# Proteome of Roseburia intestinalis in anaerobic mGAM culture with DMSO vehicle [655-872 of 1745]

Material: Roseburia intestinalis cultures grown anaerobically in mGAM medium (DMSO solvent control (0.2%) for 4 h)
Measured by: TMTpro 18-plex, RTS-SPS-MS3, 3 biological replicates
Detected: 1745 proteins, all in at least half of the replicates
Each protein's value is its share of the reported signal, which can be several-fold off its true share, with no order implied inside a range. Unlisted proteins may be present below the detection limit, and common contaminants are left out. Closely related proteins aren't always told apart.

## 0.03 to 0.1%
symbol	protein
acpP	Acyl carrier protein
addA	ATP-dependent helicase/nuclease subunit A
aguB	N-carbamoylputrescine amidase
alr	Alanine racemase
argB	Acetylglutamate kinase
atpB	V-type ATP synthase beta chain
cdd	Cytidine deaminase
cheD	Probable chemoreceptor glutamine deamidase CheD
coaX	Type III pantothenate kinase
csn1	CRISPR-associated endonuclease Cas9
cysE	Serine acetyltransferase
dapA	4-hydroxy-tetrahydrodipicolinate synthase
def	Peptide deformylase
deoB	Phosphopentomutase
dnaA	Chromosomal replication initiator protein DnaA
dut	dUTP diphosphatase
fliK	Flagellar hook-length control protein
fliS	Flagellar secretion chaperone FliS
folD	Bifunctional protein FolD
ftsE	Cell division ATP-binding protein FtsE
galK	Galactokinase
gatA	Glutamyl-tRNA(Gln) amidotransferase subunit A
gtfA	Sucrose 6(F)-phosphate phosphorylase
hcp	Hydroxylamine reductase
hrcA	Heat-inducible transcription repressor HrcA
hydE	Iron-only hydrogenase maturation rSAM protein HydE
infC	Translation initiation factor IF-3
ksgA	Ribosomal RNA small subunit methyltransferase A
ldh	L-lactate dehydrogenase
malL	Oligo-1,6-glucosidase
metA	Homoserine O-acetyltransferase
mreC	Cell shape-determining protein MreC
mrnC	Mini-ribonuclease 3
murA	UDP-N-acetylglucosamine 1-carboxyvinyltransferase
murB	UDP-N-acetylenolpyruvoylglucosamine reductase
murF	UDP-N-acetylmuramoyl-tripeptide--D-alanyl-D-alanine ligase
nadE	Glutamine-dependent NAD(+) synthetase
panC	Pantothenate synthetase
pap	Polyphosphate:AMP phosphotransferase
pulA	Pullulanase, type I
purE	N5-carboxyaminoimidazole ribonucleotide mutase
pyrD	Dihydroorotate dehydrogenase
pyrK	Dihydroorotate dehydrogenase B (NAD(+)), electron transfer subunit
rex	Redox-sensing transcriptional repressor Rex
RIL182_00955	ErfK/YbiS/YcfS/YnhG
rlmH	Ribosomal RNA large subunit methyltransferase H
rnfG	Ion-translocating oxidoreductase complex subunit G
ROSINTL182_05058	Peptidase, S41 family
ROSINTL182_05070	Putative endoribonuclease L-PSP
ROSINTL182_05093	Nitrogen regulatory protein P-II
ROSINTL182_05100	Nucleotide-binding protein ROSINTL182_05100
ROSINTL182_05105	Peptidase family M41
ROSINTL182_05176	ThiF family protein
ROSINTL182_05180	4Fe-4S binding domain protein
ROSINTL182_05201	Transcriptional regulator, MerR family
ROSINTL182_05231	SCP2 domain-containing protein
ROSINTL182_05250	Negative regulator of genetic competence (MecA)
ROSINTL182_05262	Stage 0 sporulation protein A homolog
ROSINTL182_05280	VanW-like protein
ROSINTL182_05328	ABC transporter, ATP-binding protein
ROSINTL182_05451	Glycosyl hydrolase family 65 central catalytic domain protein
ROSINTL182_05487	DUF4097 domain-containing protein
ROSINTL182_05492	Hydrolase, alpha/beta domain protein
ROSINTL182_05504	Stage 0 sporulation protein A homolog
ROSINTL182_05551	TM2 domain protein
ROSINTL182_05580	UPF0020 domain-containing protein
ROSINTL182_05697	Diguanylate cyclase (GGDEF) domain protein
ROSINTL182_05712	ABC-2 type transporter
ROSINTL182_05737	Trypsin
ROSINTL182_05742	Undecaprenyl-phosphate glucose phosphotransferase
ROSINTL182_05746	Glycosyltransferase, group 2 family protein
ROSINTL182_05750	Transcriptional regulator, BlaI/MecI/CopY family
ROSINTL182_05759	Uncharacterized protein
ROSINTL182_05766	Glucosyl transferase II
ROSINTL182_05775	Repeat protein
ROSINTL182_05780	DJ-1 family protein
ROSINTL182_05788	Oxidoreductase, aldo/keto reductase family protein
ROSINTL182_05793	Branched-chain amino acid ABC transporter, permease protein
ROSINTL182_05799	ABC transporter, ATP-binding protein
ROSINTL182_05807	Type IV pilus assembly protein PilZ
ROSINTL182_05811	ABC transporter, ATP-binding protein
ROSINTL182_05837	Cell division protein ZapA
ROSINTL182_05838	Peptidase, U32 family
ROSINTL182_05882	Mannitol dehydrogenase domain protein
ROSINTL182_05899	Asp23/Gls24 family envelope stress response protein
ROSINTL182_05901	ATP-dependent DNA helicase RecG
ROSINTL182_05949	Radical SAM domain protein
ROSINTL182_06023	EDD domain protein, DegV family
ROSINTL182_06036	Flagellar hook-associated protein 2 C-terminal domain-containing protein
ROSINTL182_06045	ABC transporter substrate binding protein
ROSINTL182_06053	PilZ domain-containing protein
ROSINTL182_06062	Purine nucleoside phosphorylase
ROSINTL182_06069	ABC transporter, permease protein
ROSINTL182_06070	ABC transporter, permease protein
ROSINTL182_06116	Bacterial stress protein
ROSINTL182_06124	Glycosyl hydrolase family 2, sugar binding domain protein
ROSINTL182_06129	Cytidylate kinase
ROSINTL182_06139	Peptidase C39-like domain-containing protein
ROSINTL182_06140	Phosphocarrier, HPr family
ROSINTL182_06155	Uncharacterized protein
ROSINTL182_06164	Histidine kinase
ROSINTL182_06172	Diguanylate cyclase (GGDEF) domain protein
ROSINTL182_06179	S4 domain protein
ROSINTL182_06197	Sulfate adenylyltransferase
ROSINTL182_06216	SSD domain-containing protein
ROSINTL182_06221	Tetratricopeptide repeat protein
ROSINTL182_06222	G5 domain protein
ROSINTL182_06223	Hydrogenase maturation factor
ROSINTL182_06246	Methyl-accepting chemotaxis protein signaling domain protein
ROSINTL182_06274	1-acyl-sn-glycerol-3-phosphate acyltransferase
ROSINTL182_06309	Endosialidase
ROSINTL182_06314	Hydrolase, alpha/beta domain protein
ROSINTL182_06362	Pyridoxal-dependent decarboxylase, C-terminal sheet domain protein
ROSINTL182_06369	Histidine kinase
ROSINTL182_06379	Esterase PHB depolymerase
ROSINTL182_06392	Alpha-L-arabinofuranosidase domain protein
ROSINTL182_06421	HAMP domain protein
ROSINTL182_06422	Methyl-accepting chemotaxis protein signaling domain protein
ROSINTL182_06491	Methyl-accepting chemotaxis protein signaling domain protein
ROSINTL182_06532	Polysaccharide biosynthesis protein
ROSINTL182_06548	LICD family protein
ROSINTL182_06566	Glycosyltransferase, group 1 family protein
ROSINTL182_06574	Methyltransferase domain-containing protein
ROSINTL182_06636	NLPA lipoprotein
ROSINTL182_06644	Kinase, PfkB family
ROSINTL182_06647	TRAP transporter solute receptor, TAXI family
ROSINTL182_06652	HAMP domain protein
ROSINTL182_06669	ROK family protein
ROSINTL182_06671	Glycoside hydrolase family 125 protein
ROSINTL182_06673	F5/8 type C domain protein
ROSINTL182_06679	Beta-N-acetylhexosaminidase
ROSINTL182_06738	Anticodon binding domain protein
ROSINTL182_06780	Glycerate kinase
ROSINTL182_06840	ABC transporter, ATP-binding protein
ROSINTL182_06860	ABC transporter, ATP-binding protein
ROSINTL182_06866	Uncharacterized protein
ROSINTL182_06895	DUF1015 domain-containing protein
ROSINTL182_06932	Putative aspartate--ammonia ligase
ROSINTL182_06934	Methyl-accepting chemotaxis protein signaling domain protein
ROSINTL182_07087	Stage 0 sporulation protein A homolog
ROSINTL182_07227	Methyltransferase domain protein
ROSINTL182_07229	Glycosyltransferase, group 2 family protein
ROSINTL182_07230	DegT/DnrJ/EryC1/StrS aminotransferase family protein
ROSINTL182_07241	Glycosyltransferase, group 2 family protein
ROSINTL182_07247	Glycosyltransferase, group 2 family protein
ROSINTL182_07270	PA domain protein
ROSINTL182_07292	Putative dihydroxy-acid dehydratase
ROSINTL182_07322	Oxidoreductase, aldo/keto reductase family protein
ROSINTL182_07332	ABC transporter, solute-binding protein
ROSINTL182_07514	Bacterial group 2 Ig-like protein
ROSINTL182_07541	Hydrolase, NUDIX family
ROSINTL182_07550	ABC transporter, ATP-binding protein
ROSINTL182_07586	GDSL-like protein
ROSINTL182_07656	CobQ/CobB/MinD/ParA nucleotide binding domain protein
ROSINTL182_07658	DUF4446 domain-containing protein
ROSINTL182_07771	ClbS/DfsB family four-helix bundle protein
ROSINTL182_07807	Trk system potassium uptake protein TrkA
ROSINTL182_07834	Basic membrane protein
ROSINTL182_07841	YlbF family regulator
ROSINTL182_07859	Hydrolase, alpha/beta domain protein
ROSINTL182_07957	Methyl-accepting chemotaxis protein signaling domain protein
ROSINTL182_07969	Methyl-accepting chemotaxis protein signaling domain protein
ROSINTL182_07970	4Fe-4S binding domain protein
ROSINTL182_08041	LysR substrate binding domain protein
ROSINTL182_08088	Methyl-accepting chemotaxis protein signaling domain protein
ROSINTL182_08091	ABC transporter, ATP-binding protein
ROSINTL182_08092	ABC transporter, ATP-binding protein
ROSINTL182_08105	Glycosyl hydrolase family 3 N-terminal domain protein
ROSINTL182_08118	Diguanylate cyclase (GGDEF) domain protein
ROSINTL182_08122	HD domain protein
ROSINTL182_08123	HD-GYP domain protein
ROSINTL182_08172	DUF4366 domain-containing protein
ROSINTL182_08328	Stage 0 sporulation protein A homolog
ROSINTL182_08383	Phospholipase D domain protein
ROSINTL182_08533	Iron-sulfur cluster carrier protein
ROSINTL182_08586	Uncharacterized protein
ROSINTL182_08638	ABC transporter substrate-binding protein
ROSINTL182_08639	Nucleoid-associated protein ROSINTL182_08639
ROSINTL182_08662	DUF234 domain-containing protein
ROSINTL182_08674	YhgE/Pip domain protein
ROSINTL182_08683	LysR substrate binding domain protein
ROSINTL182_08701	Heavy metal-associated domain protein
ROSINTL182_08748	Uncharacterized protein
ROSINTL182_08763	Alpha amylase, catalytic domain protein
ROSINTL182_08804	Iron dependent repressor DNA binding domain protein
ROSINTL182_08816	CBS domain protein
ROSINTL182_08866	PD-(D/E)XK nuclease family transposase
ROSINTL182_08885	ABC transporter, permease protein
ROSINTL182_08896	Putative FeS assembly ATPase SufC
ROSINTL182_08920	Stage 0 sporulation protein A homolog
ROSINTL182_08989	DNA topoisomerase (ATP-hydrolyzing)
ROSINTL182_08997	NAD-dependent glycerol-3-phosphate dehydrogenase C-terminal domain protein
ROSINTL182_09003	Transcriptional regulator, GntR family
ROSINTL182_09035	Uncharacterized protein
ROSINTL182_09092	PRK domain-containing protein
ROSINTL182_09098	Deoxyguanosinetriphosphate triphosphohydrolase-like protein
ROSINTL182_09107	Flagellar biosynthetic protein FliU
ROSINTL182_09132	Uncharacterized protein
ROSINTL182_09177	DUF1016 domain-containing protein
ROSINTL182_09295	Probable transcriptional regulatory protein ROSINTL182_09295
ROSINTL182_09302	ABC transporter, ATP-binding protein
ROSINTL182_09306	HMGL-like protein
ROSINTL182_09312	Putative translation elongation factor G
ROSINTL182_09319	AAA_15 domain-containing protein
ROSINTL182_09393	Uncharacterized protein
ROSINTL182_09407	PD-(D/E)XK nuclease family transposase
ROSINTL182_09434	Peptide maturation system protein, TIGR04066 family
ROSINTL182_09506	Methyl-accepting chemotaxis protein signaling domain protein
ROSINTL182_09542	Uncharacterized protein
rpsL	30S ribosomal protein S12
rseP	Zinc metalloprotease
thiG	Thiazole synthase
thrH	Phosphoserine phosphatase/homoserine phosphotransferase bifunctional protein
trmE	tRNA modification GTPase MnmE
tsaD	tRNA N6-adenosine threonylcarbamoyltransferase
uppS	Isoprenyl transferase
wecE	dTDP-4-amino-4,6-dideoxy-D-glucose transaminase
ylqF	Ribosome biogenesis GTPase A